Sus scrofa WDR43 – WD repeat domain 43

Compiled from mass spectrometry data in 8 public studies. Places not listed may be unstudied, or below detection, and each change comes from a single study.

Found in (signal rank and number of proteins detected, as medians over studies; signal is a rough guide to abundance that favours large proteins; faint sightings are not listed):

• pancreatic ductal organoids	#1800 of 8300 (1 study)
• pancreas	#3100 of 6500 (2 studies, 2000 to 4200)
• distal colon	#2200 of 3200 (1 study)
• anterior pituitary cells	#3200 of 6400 (1 study)
• liver	#3600 of 5600 (1 study)
• endometrium	#3600 of 5100 (1 study)
• lung	#4000 of 6100 (1 study)